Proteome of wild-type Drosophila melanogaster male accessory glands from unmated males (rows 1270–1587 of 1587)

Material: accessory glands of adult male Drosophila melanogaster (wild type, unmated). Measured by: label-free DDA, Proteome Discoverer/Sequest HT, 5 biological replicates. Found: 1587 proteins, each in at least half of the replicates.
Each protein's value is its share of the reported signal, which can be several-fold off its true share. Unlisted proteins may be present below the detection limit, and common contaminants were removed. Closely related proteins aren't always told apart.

CG5044 (3-hydroxyisobutyryl-CoA hydrolase, mitochondrial) [Q86BP1]: 4.7 ppm; CG10777 (RNA helicase) [Q9W3M7]: 4.7 ppm; Dmel\CG11069 (LD11139p) [Q8MRJ2]: 4.6 ppm; ATP6AP2 (ATPase H(+)-transporting accessory protein 2) [Q9VHG4]: 4.6 ppm; shrb (Charged multivesicular body protein 4) [Q8T0Q4]: 4.6 ppm; Fitm2 (Acyl-coenzyme A diphosphatase FITM2) [Q9VRJ2]: 4.5 ppm; CG34325 (Uncharacterized protein, isoform C) [X2JFG6]: 4.5 ppm; Srlp (LP03547p) [Q9VG69]: 4.5 ppm; BAG2 (RE70822p) [Q9VUQ1]: 4.5 ppm; Lsp2 (Larval serum protein 2, isoform B) [X2JCV2]: 4.5 ppm; CG14893 (Fatty acyl-CoA reductase) [Q9VES5]: 4.4 ppm; Sord2 (Sorbitol dehydrogenase) [O96299]: 4.4 ppm; Dmel\CG17597 (propanoyl-CoA C-acyltransferase) [Q9VJ44]: 4.4 ppm; zormin (Zormin, isoform J) [M9PBJ1]: 4.4 ppm; GILT3 (GILT-like protein 3) [Q9VCK2]: 4.4 ppm; ps (RNA-binding protein Pasilla) [A0A0B4KGY6]: 4.4 ppm; CG14095 (Uncharacterized protein) [Q9VVZ4]: 4.4 ppm; Ilk (Integrin linked kinase, isoform A) [Q9V400]: 4.3 ppm; CG4802 (S-methyl-5'-thioadenosine phosphorylase) [A0A0B4KG54]: 4.3 ppm; l(1)G0193 (Lethal (1) G0193, isoform B) [Q7KVT8]: 4.3 ppm; indra (Zinc finger protein indra) [Q8IRH5]: 4.3 ppm; Uev1A (GEO06356p1) [Q9VRL1]: 4.2 ppm; Su(var)205 (Heterochromatin protein 1) [P05205]: 4.2 ppm; Obp99b (GEO09079p1) [D1FYT3]: 4.2 ppm; CG45078 (Uncharacterized protein CG45078) [C0HK94]: 4.1 ppm; Sph242 (Phenoloxidase-activating factor 2) [Q95RS6]: 4.1 ppm; CG30022;CG30023 (Persulfide dioxygenase ETHE1, mitochondrial) [Q86PD3]: 4.1 ppm.
Dmel\CG1309 (GH07444p) [Q9VZF1]: 4 ppm; CG11113 (Uncharacterized protein) [A1Z6Y1]: 4 ppm; ACC (Acetyl-CoA carboxylase) [A1Z784]: 4 ppm; ppl (Glycine cleavage system H protein, mitochondrial) [Q9U616]: 4 ppm; CG4849 (116 kDa U5 small nuclear ribonucleoprotein component) [Q9VAX8]: 4 ppm; CG12773 (EG:8D8.3 protein) [O46100]: 4 ppm; Nat1 (N(Alpha)-acetyltransferase 15/16, isoform A) [Q9VWI2]: 4 ppm; dlg1 (Discs large 1, isoform Q) [M9NGZ2]: 4 ppm; CG42321 (Phospholipid-transporting ATPase) [A1Z9C8]: 4 ppm; Usp10 (ubiquitinyl hydrolase 1) [Q9W0L7]: 4 ppm; Mi-2 (Mi-2, isoform D) [M9PIA6]: 3.9 ppm; Mrp4 (Multidrug resistance protein 4) [Q9VGM1]: 3.9 ppm; Dmel\CG7322 (RH57257p) [Q9VWP2]: 3.9 ppm; Galt (Galactose-1-phosphate uridylyltransferase) [M9PB52]: 3.9 ppm; Ciz1 (Ciz1 zinc finger protein, isoform A) [Q9VT61]: 3.9 ppm; ste24a (CAAX prenyl protease) [Q7K172]: 3.9 ppm; Dmel\CG9706 (FI21241p1) [Q9VVA1]: 3.9 ppm; CG17127 (Uncharacterized protein, isoform A) [Q9VKQ2]: 3.9 ppm; Scox (AT19154p) [Q9VMX4]: 3.8 ppm; Sac1 (Sac1 phosphatase, isoform B) [M9MRM4]: 3.8 ppm; CG1941 (Acyltransferase) [Q7JYK2]: 3.8 ppm; Ykt6 (LD34211p) [Q9W3M8]: 3.8 ppm; CG9684 (Veneno) [Q9VHR5]: 3.8 ppm; qkr58E-1 (Quaking related 58E-1, isoform D) [A0A0B4LG88]: 3.8 ppm; CG8774 (Aminopeptidase) [Q9VFW8]: 3.8 ppm; CG8547 (Uncharacterized protein, isoform C) [Q0E980]: 3.7 ppm; Acph-1 (Acid phosphatase 1, isoform A) [Q9VAD0]: 3.7 ppm.
Apf (Bis(5'-nucleosyl)-tetraphosphatase [asymmetrical]) [Q4V6M1]: 3.7 ppm; Nfs1 (Cysteine desulfurase, mitochondrial) [Q9VKD3]: 3.7 ppm; CG17471 (Phosphatidylinositol 5-phosphate 4-kinase, isoform A) [Q8SXX1]: 3.7 ppm; i207 (FI20216p1) [Q9W550]: 3.7 ppm; Urod (Uroporphyrinogen decarboxylase) [Q9V595]: 3.7 ppm; cact (NF-kappa-B inhibitor cactus) [Q03017]: 3.6 ppm; Dmel\CG8132 (omega-amidase) [Q9VHE4]: 3.6 ppm; iPLA2-VIA (Calcium-independent phospholipase A2 VIA, isoform B) [Q7KUD4]: 3.6 ppm; Cyp4e2 (Cytochrome P450-4e2, isoform B) [A0A0B4LFT2]: 3.5 ppm; PP2A-B' (Serine/threonine protein phosphatase 2A regulatory subunit) [Q5BIJ2]: 3.5 ppm; CG18012 (ALG1, chitobiosyldiphosphodolichol beta-mannosyltransferase) [Q9VEE9]: 3.5 ppm; kra (Protein krasavietz) [Q9VNE2]: 3.4 ppm; CG7048 (Prefoldin 5, isoform B) [E1JIT4]: 3.4 ppm; CG32626 (AMP deaminase) [X2JEY5]: 3.4 ppm; CG7546 (BCL2-associated athanogene 6) [B7Z0D4]: 3.4 ppm; GstE3 (FI01423p) [A1ZB68]: 3.3 ppm; CtBP (C-terminal binding protein, isoform G) [A0A0B4KHB2]: 3.3 ppm; l(2)efl (Protein lethal(2)essential for life) [P82147]: 3.3 ppm; Prat2 (Amidophosphoribosyltransferase) [Q967S0]: 3.3 ppm; me31B (ATP-dependent RNA helicase me31b) [P23128]: 3.2 ppm; Gli (FI18641p1) [Q7KT70]: 3.2 ppm; CG18633 (FI03229p) [Q0KI14]: 3.2 ppm; CG8235 (AaRS-interacting multifunctional protein 1) [A1Z7K8]: 3.2 ppm; CG31548 (Ketoreductase domain-containing protein) [Q8IPP8]: 3.1 ppm; EbpIII (Ejaculatory bulb-specific protein 3) [Q9W1C9]: 3.1 ppm; Dcp1 (Decapping protein 1, isoform A) [Q9W1H5]: 3.1 ppm; stv (Starvin, isoform F) [M9PCD9]: 3.1 ppm.
CG1129 (mannose-1-phosphate guanylyltransferase) [E2QCZ9]: 3 ppm; Arc42 (Short-chain specific acyl-CoA dehydrogenase, mitochondrial) [Q9VDT1]: 3 ppm; Pdp (GM14286p) [Q9W3Q1]: 3 ppm; CG7639 (SAM50-like protein CG7639) [Q9V784]: 3 ppm; CG6357 (Cathepsin propeptide inhibitor domain-containing protein) [A1Z9I0]: 2.9 ppm; sm (RE74969p) [Q6NND8]: 2.9 ppm; Ugt86Da (Glucuronosyltransferase) [Q9VGT3]: 2.9 ppm; Agxt (Alanine--glyoxylate aminotransferase) [Q9W3Z3]: 2.9 ppm; CG1597 (Glucosidase 1, isoform B) [Q9VZ04]: 2.8 ppm; Ars2 (Serrate RNA effector molecule homolog) [Q9V9K7]: 2.8 ppm; rept (RuvB-like helicase) [M9PFN1]: 2.7 ppm; CG31472 (Pyridoxal 5'-phosphate synthase) [Q7KSW3]: 2.7 ppm; Rbcn-3A (Rabconnectin-3A) [Q9W425]: 2.7 ppm; CG8635 (Zinc finger CCCH domain-containing protein 15 homolog) [Q7JWR9]: 2.7 ppm; ImpL3 (L-lactate dehydrogenase) [B5RJQ0]: 2.7 ppm; Chro (Chromator, isoform A) [Q86BS3]: 2.7 ppm; Rab10 (LD39986p) [O15971]: 2.7 ppm; CG3493 (Golgin-245) [Q9W1R3]: 2.7 ppm; CG17883 (Uncharacterized protein, isoform B) [Q5LJQ4]: 2.7 ppm; Sec71 (LD29171p) [Q9VJW1]: 2.7 ppm; CG31288 (CHK domain-containing protein) [Q8IMT4]: 2.7 ppm; ND-18 (NADH dehydrogenase [ubiquinone] iron-sulfur protein 4, mitochondrial) [Q9VWI0]: 2.7 ppm; FOHSDR (GH01837p) [Q9VDC0]: 2.6 ppm; Cyp6a13 (Probable cytochrome P450 6a13) [Q9V4U9]: 2.6 ppm; Tom40 (Translocase of outer membrane 40, isoform C) [M9PGL7]: 2.6 ppm; Dmel\CG9498 (FI04444p) [Q9VMF0]: 2.6 ppm; cass (Apoptosis inhibitor 5 homolog) [Q9V431]: 2.6 ppm.
Prp8 (Pre-mRNA processing factor 8) [A1Z8U0]: 2.6 ppm; faf (Fat facets, isoform E) [A0A0B4K6W2]: 2.5 ppm; CG6707 (Phosphatidylinositol-4,5-bisphosphate 4-phosphatase) [Q9VT69]: 2.5 ppm; CG32201 (Procollagen-proline 4-dioxygenase) [Q8IQS7]: 2.5 ppm; CG5630 (Hadley, isoform B) [A8JR58]: 2.5 ppm; peng (Protein penguin) [O61345]: 2.5 ppm; Fam114A (FI01459p) [Q9VF39]: 2.5 ppm; CG12241 (RUN and TBC1 domain-containing protein 3) [Q9VFB6]: 2.5 ppm; GstD9 (Glutathione S transferase D9, isoform A) [Q9VGA0]: 2.5 ppm; Dmel\CG16953 (GH12359p) [Q9VDK9]: 2.5 ppm; kst (Karst, isoform E) [A8JNJ6]: 2.4 ppm; Cog7 (Conserved oligomeric Golgi complex subunit 7) [Q9VAD6]: 2.4 ppm; Pfrx (6-phosphofructo-2-kinase) [Q9VWH7]: 2.4 ppm; CG4968 (Ubiquitin thioesterase otubain-like) [Q9VL00]: 2.4 ppm; Mo25 (Mo25, isoform B) [M9PI82]: 2.4 ppm; Pgam5 (Serine/threonine-protein phosphatase Pgam5, mitochondrial) [O46084]: 2.4 ppm; Dmel\CG4658 (RE10231p) [Q9VL57]: 2.4 ppm; Mkk4 (MAP kinase kinase 4, isoform A) [O61444]: 2.4 ppm; CG44102 (Uncharacterized protein, isoform B) [A0A0B4KED2]: 2.3 ppm; CG9331 (Glyoxylate reductase/hydroxypyruvate reductase) [Q9VIJ0]: 2.3 ppm; pck (EG:80H7.2 protein) [O76899]: 2.3 ppm; Dmel\CG3663 (Isochorismatase domain-containing protein 1) [Q9W127]: 2.3 ppm; Art1 (Arginine methyltransferase 1) [Q9VGW7]: 2.3 ppm; Ctl1 (Choline transporter-like 1) [Q9VZE7]: 2.3 ppm; Obsc (Protein Obscurin) [A8DYP0]: 2.2 ppm; enc (Encore, isoform F) [M9PH77]: 2.2 ppm; alpha4GT2 (Alpha-1,4-N-acetylglucosaminyltransferase) [Q9VBL5]: 2.2 ppm.
Ndc1 (Nucleoporin Ndc1) [Q9VCG4]: 2.2 ppm; Syx7 (LD23667p) [Q7K0X9]: 2.2 ppm; Dmel\CG9775 (RE74585p) [Q9VN39]: 2.2 ppm; Ns1 (Guanine nucleotide-binding protein-like 3 homolog) [Q8MT06]: 2.1 ppm; Fas2 (Fasciclin-2) [P34082]: 2.1 ppm; fws (Conserved oligomeric Golgi complex subunit 5) [Q9VJD3]: 2.1 ppm; Ntf-2 (NTF2-related export protein) [Q9VRD6]: 2.1 ppm; Psn (Presenilin homolog) [O02194]: 2.1 ppm; CG31373 (Peptide deformylase) [Q8INL3]: 2.1 ppm; ck (Crinkled, isoform C) [G7H829]: 2.1 ppm; CG2107 (Carnitine palmitoyltransferase 2) [Q9VZW7]: 2 ppm; CG8417 (Mannose-6-phosphate isomerase) [Q9VH77]: 2 ppm; ima (LD36653p) [Q7K4J7]: 2 ppm; eIF5 (Eukaryotic translation initiation factor 5) [Q9VXK6]: 2 ppm; CG3107 (Presequence protease, mitochondrial) [A0A0B4LES3]: 2 ppm; BcDNA:RE26528 (RE26528p) [Q8SWS3]: 2 ppm; CG18238 (GH28815p) [Q6NL44]: 2 ppm; beta-Spec (Spectrin beta chain) [Q00963]: 1.9 ppm; Klc (Kinesin light chain) [P46824]: 1.9 ppm; Dhc64C (Dynein heavy chain 64C, isoform G) [M9PEC8]: 1.9 ppm; Npl4 (Nuclear protein localization protein 4 homolog) [Q9VBP9]: 1.9 ppm; Gorab (RAB6-interacting golgin) [Q8IQQ4]: 1.9 ppm; twin (Poly(A)-specific ribonuclease) [Q7K112]: 1.9 ppm; Cog3 (Conserved oligomeric Golgi complex subunit 3) [Q961G1]: 1.9 ppm; l(1)G0320 (Signal sequence receptor subunit alpha) [Q9W335]: 1.9 ppm; Dmel\CG9917 (FI17510p1) [Q9VXH7]: 1.8 ppm; Ipo9 (Importin-9) [Q9VGP4]: 1.8 ppm.
Bet1 (Blocked early in transport 1, isoform A) [Q9VVX6]: 1.8 ppm; Ras85D (Ras-like protein 1) [P08646]: 1.8 ppm; CG10417 (Probable protein phosphatase CG10417) [Q7K4Q5]: 1.8 ppm; Nup154 (Nuclear pore complex protein Nup154) [Q9V463]: 1.8 ppm; nocte (No circadian temperature entrainment, isoform D) [M9PE74]: 1.8 ppm; cin (Molybdenum cofactor synthesis protein cinnamon) [P39205]: 1.8 ppm; Dmel\CG7889 (FI07229p) [Q9VWJ9]: 1.7 ppm; Gs2 (Glutamine synthetase) [X2JDA5]: 1.7 ppm; lic (Licorne) [O62602]: 1.7 ppm; Saf-B (Scaffold attachment factor B, isoform B) [Q8IMV6]: 1.7 ppm; Idgf2 (Chitinase-like protein Idgf2) [Q9V3D4]: 1.7 ppm; FeCh (Ferrochelatase, mitochondrial) [Q9V9S8]: 1.7 ppm; CG7324 (TBC1 domain family member 8/9, isoform B) [M9PIF1]: 1.7 ppm; hop (Tyrosine-protein kinase hopscotch) [Q24592]: 1.7 ppm; qkr58E-2 (Quaking related 58E-2, isoform A) [Q9W254]: 1.6 ppm; alph (Alphabet, isoform A) [Q9VAK1]: 1.6 ppm; jbug (Jitterbug, isoform M) [A0A0B4KEX6]: 1.6 ppm; flr (Actin-interacting protein 1) [Q9VU68]: 1.6 ppm; bbc (Bb in a boxcar, isoform A) [A1Z9D9]: 1.6 ppm; Tep4 (Thioester-containing protein 4, isoform A) [Q9VIT9]: 1.6 ppm; CG1354 (Obg-like ATPase 1) [A0A4D6K4F6]: 1.6 ppm; CG7433 ((S)-3-amino-2-methylpropionate transaminase) [Q9VW68]: 1.6 ppm; Rbcn-3B (Rabconnectin-3B, isoform A) [Q9W543]: 1.6 ppm; Ote (Otefin) [P20240]: 1.5 ppm; pug (C-1-tetrahydrofolate synthase, cytoplasmic) [A0A0B4K623]: 1.5 ppm; AGO1 (Argonaute protein) [Q7KY08]: 1.5 ppm; gry (Trafficking protein particle complex subunit 11) [Q8IRE3]: 1.5 ppm.
CG5254 (Mitochondrial 2-oxodicarboxylate carrier) [X2JA11]: 1.5 ppm; CHKov2 (CHK domain ov2) [Q9VBS0]: 1.5 ppm; Prx3 (Thioredoxin-dependent peroxide reductase, mitochondrial) [Q9VEJ0]: 1.5 ppm; CG32164 (Artemis, isoform B) [M9PFR8]: 1.5 ppm; Pfas (Phosphoribosylformylglycinamidine synthase) [P35421]: 1.4 ppm; Pp2B-14D (Serine/threonine-protein phosphatase) [M9NE01]: 1.4 ppm; CG16940 (Dis3 like 3'-5' exoribonuclease 2, isoform A) [Q9W0T7]: 1.4 ppm; CT9987 (GH07301p) [Q9W0J9]: 1.4 ppm; Pmm45A (Phosphoglucomutase 2a) [A1Z7P1]: 1.4 ppm; Dgp-1 (Dgp-1, isoform A) [Q0E931]: 1.4 ppm; Sccpdh1 (AT14148p) [Q9VN86]: 1.4 ppm; Usp7 (Ubiquitin carboxyl-terminal hydrolase 7) [Q9VYQ8]: 1.4 ppm; OXA1L (BcDNA.GH02220) [Q9Y171]: 1.4 ppm; Strn-Mlck (Stretchin-Mlck, isoform S) [A0A0B4KF84]: 1.4 ppm; mRpL30 (39S ribosomal protein L30, mitochondrial) [Q9W4I3]: 1.4 ppm; CG8841 (Uncharacterized protein, isoform A) [Q0E9B5]: 1.3 ppm; ClC-b (Chloride channel protein) [Q7JZ25]: 1.3 ppm; mRpL19 (Large ribosomal subunit protein bL19m) [Q9VHN6]: 1.3 ppm; VhaSFD (V-type proton ATPase subunit H) [Q9V3J1]: 1.3 ppm; Pp1-87B (Serine/threonine-protein phosphatase alpha-2 isoform) [P12982]: 1.3 ppm; Dmel\CG10513 (GH13495p) [Q9VBT7]: 1.3 ppm; CG11321 (Linear ubiquitin E3 ligase, isoform H) [M9PC77]: 1.3 ppm; Iswi (Chromatin-remodeling complex ATPase chain Iswi) [Q24368]: 1.3 ppm; pain (Painless, isoform B) [A0A0B4KEZ8]: 1.3 ppm; Spt6 (Transcription elongation factor spt6) [N0D8I3]: 1.3 ppm; Clbn (Ribosome quality control complex subunit NEMF homolog) [Q9VBX1]: 1.3 ppm; CG30104 (Ecto-5'-nucleotidase 2, isoform A) [Q8SZY4]: 1.2 ppm.
Hykk (Hydroxylysine kinase) [Q9VJ68]: 1.2 ppm; Cpr50Ca (Cuticular protein 50Ca) [Q7JZ94]: 1.2 ppm; CG13282 (Uncharacterized protein, isoform A) [Q9VJH1]: 1.2 ppm; CSN4 (COP9 signalosome complex subunit 4) [Q9V345]: 1.2 ppm; pst (GH06117p) [Q8IQ80]: 1.1 ppm; l(2)gl (Lethal (2) giant larvae, isoform K) [M9PBJ2]: 1.1 ppm; Gnpnat (Probable glucosamine 6-phosphate N-acetyltransferase) [Q9VAI0]: 1.1 ppm; CG14604 (FI16633p1) [Q9VI97]: 1.1 ppm; Tnpo (Transportin-1) [Q9VRV8]: 1.1 ppm; CG9806 (Aminopeptidase) [Q9W2S8]: 1.1 ppm; CG16758 (Inosine phosphorylase) [M9PE19]: 1.1 ppm; betaTub60D (Tubulin beta chain) [A0A0B4LGH1]: 1.1 ppm; fab1 (Putative 1-phosphatidylinositol 3-phosphate 5-kinase) [O96838]: 1 ppm; Polr2B (DNA-directed RNA polymerase II subunit RPB2) [P08266]: 1 ppm; su(r) (Dihydropyrimidine dehydrogenase) [Q9W374]: 1 ppm; CG9416-PA (FXNA-like protease) [Q8MT48]: 1 ppm; CG5482 (Peptidylprolyl isomerase) [Q7K3D4]: 1 ppm; CG10359 (Uncharacterized protein, isoform G) [B7Z0B3]: 1 ppm; Hex-A (Phosphotransferase) [Q9GNH8]: 1 ppm; Cdc37 (Hsp90 co-chaperone Cdc37) [Q24276]: 1 ppm; Larp4B (La-related protein Larp4B) [Q9I7T7]: 0.99 ppm; CG4872 (Ketimine reductase mu-crystallin) [Q8SY58]: 0.98 ppm; Top1 (DNA topoisomerase I) [Q494M1]: 0.98 ppm; Grx5 (Glutaredoxin-related protein 5, mitochondrial) [Q8SXQ5]: 0.95 ppm; CG2691 (RRP12-like protein) [Q9VYA7]: 0.95 ppm; CG4848 (Conserved oligomeric Golgi complex subunit 1) [A0A0B4KGW7]: 0.94 ppm; if (Integrin alpha-PS2) [P12080]: 0.93 ppm.
Dmel\CG5989 (GH26459p) [Q9VSM4]: 0.93 ppm; nahoda (Nahoda, isoform C) [A0A0B4K7Z1]: 0.92 ppm; Hmgs (3-hydroxy-3-methylglutaryl coenzyme A synthase) [Q7K4Q9]: 0.92 ppm; nct (Nicastrin) [A0A0B4KHG2]: 0.92 ppm; CG30054 (Guanine nucleotide-binding protein subunit alpha) [A0A0B4JD15]: 0.9 ppm; hfp (Poly(U)-binding-splicing factor hfp) [Q8T6B9]: 0.89 ppm; cg6961 (LD35981p) [Q9VWQ3]: 0.89 ppm; CG5316 (Aprataxin-like protein) [Q8MSG8]: 0.88 ppm; cl (Thioredoxin domain-containing protein 17) [Q9VMQ9]: 0.87 ppm; nonA (No on or off transient A, isoform D) [X2JFR1]: 0.87 ppm; vig2 (Vig2, isoform B) [Q9VBX3]: 0.86 ppm; Mipp1 (Multiple inositol polyphosphate phosphatase 1) [Q9VV72]: 0.85 ppm; Ccp84Ag (Ccp84Ag) [O97064]: 0.84 ppm; Ppat-Dpck (Bifunctional phosphopantetheine adenylyltransferase - Dephospho-CoA kinase) [Q9VRP4]: 0.83 ppm; CG7966 (Methanethiol oxidase) [Q9VFZ4]: 0.83 ppm; Capr (Caprin homolog) [Q9I7D3]: 0.83 ppm; Dmel\CG5126 (LD42035p) [Q9VPY7]: 0.81 ppm; Uch-L3 (Ubiquitin carboxyl-terminal hydrolase) [Q9XZ61]: 0.79 ppm; Dmel\CG1737 (FI19420p1) [Q9VZ00]: 0.78 ppm; Src64B (Tyrosine-protein kinase Src64B) [P00528]: 0.77 ppm; Herp (Homocysteine-induced endoplasmic reticulum protein, isoform A) [Q9VLW9]: 0.77 ppm; CG34394 (GRAM domain containing 1B, isoform C) [A8DYU3]: 0.77 ppm; Dis3 (Dis3, isoform A) [Q9VC93]: 0.76 ppm; arm (Armadillo segment polarity protein) [M9PGG4]: 0.75 ppm; Arc-p20 (Actin-related protein 2/3 complex subunit 4) [Q9VMH2]: 0.75 ppm; CG3500 (Protein TEX261) [Q9W1R8]: 0.74 ppm; Fpps (Farnesyl pyrophosphate synthase) [Q7KN61]: 0.72 ppm.
CG2663 (Uncharacterized protein, isoform A) [Q8I099]: 0.68 ppm; Spt-I (Serine palmitoyltransferase 1) [Q6NR46]: 0.67 ppm; spidey (RH59310p) [Q9W3N1]: 0.65 ppm; Not1 (Not1, isoform C) [A8DY81]: 0.65 ppm; fon (Fondue, isoform B) [Q9VIX7]: 0.64 ppm; Adss (Adenylosuccinate synthetase) [Q9Y0Y2]: 0.63 ppm; CG12321 (Proteasome assembly chaperone 2) [Q9VEC2]: 0.62 ppm; Dmel\CG5726 (RE28271p) [Q7JRH5]: 0.62 ppm; bys (Bystin) [P51406]: 0.6 ppm; coch (RH68896p) [Q8IQF2]: 0.59 ppm; Srrm1 (Serine/arginine repetitive matrix protein 1) [Q9VU43]: 0.57 ppm; Ptp61F (Tyrosine-protein phosphatase non-receptor type 61F) [Q9W0G1]: 0.56 ppm; bsf (Bicoid stability factor) [Q9VJ86]: 0.56 ppm; Pax (FI11475p) [Q8INW7]: 0.56 ppm; Dmel\CG3198 (RH42690p) [Q9W3X8]: 0.55 ppm; CG13185 (Midasin) [A8DYB0]: 0.55 ppm; lqfR (GH02671p) [Q9VD13]: 0.55 ppm; cbs (Centrosomin's beautiful sister, isoform A) [Q7K4K7]: 0.54 ppm; CG10418 (U6 snRNA-associated Sm-like protein LSm2) [Q9VTW6]: 0.53 ppm; La (La protein homolog) [P40796]: 0.52 ppm; Nt5b (5' nucleotidase B, isoform E) [Q9VWV4]: 0.47 ppm; CG7900 (Amidase domain-containing protein) [Q9VHV9]: 0.44 ppm; Rop (Protein ROP) [Q07327]: 0.43 ppm; Ugt58Fa (Glucuronosyltransferase) [Q9W228]: 0.43 ppm; Cyp311a1 (Probable cytochrome P450 311a1) [Q9VYQ7]: 0.42 ppm; Dmel\CG3436 (U5 small nuclear ribonucleoprotein 40 kDa protein) [Q9VPL0]: 0.41 ppm; Pss (Phosphatidylserine synthase) [Q9VPD3]: 0.41 ppm.
ClC-a (Chloride channel protein 2) [Q9VGH7]: 0.41 ppm; TotC (Protein Turandot C) [Q8IN43]: 0.4 ppm; MRP (Multidrug-Resistance like protein 1, isoform A) [Q9VK56]: 0.39 ppm; ben (Ubiquitin-conjugating enzyme E2 N) [P35128]: 0.37 ppm; CG11034 (Venom dipeptidyl peptidase 4) [Q9VMM2]: 0.37 ppm; Edem2 (alpha-1,2-Mannosidase) [M9PCV1]: 0.36 ppm; beta4GalT7 (Beta-1,4-galactosyltransferase 7) [Q9VBZ9]: 0.36 ppm; CG6910 (Inositol oxygenase) [Q9VTU9]: 0.35 ppm; CG18281 (MFS domain-containing protein) [Q9VPE0]: 0.35 ppm; Tom6 (GEO13367p1) [Q6IGW6]: 0.35 ppm; p38b (Mitogen-activated protein kinase p38b) [O61443]: 0.33 ppm; sni (LD36273p) [Q9W3H4]: 0.32 ppm; CG14526 (Neprilysin-like 21) [Q9Y136]: 0.31 ppm; 4EHP (Eukaryotic translation initiation factor 4E homologous protein, isoform A) [Q8T3K5]: 0.25 ppm; Dmel\CG1677 (FI03239p) [Q9W3R9]: 0.24 ppm; CG18180 (Peptidase S1 domain-containing protein) [Q9VT25]: 0.22 ppm; Mtr4 (RNA helicase) [Q9Y134]: 0.22 ppm; veil (5'-nucleotidase) [Q7K0L5]: 0.22 ppm; bark (Protein bark beetle) [M9NDE3]: 0.2 ppm; Dmel\CG16898 (FI06026p) [A1ZBR1]: 0.19 ppm; Gmd (GDP-mannose 4,6 dehydratase) [Q9VMW9]: 0.09 ppm.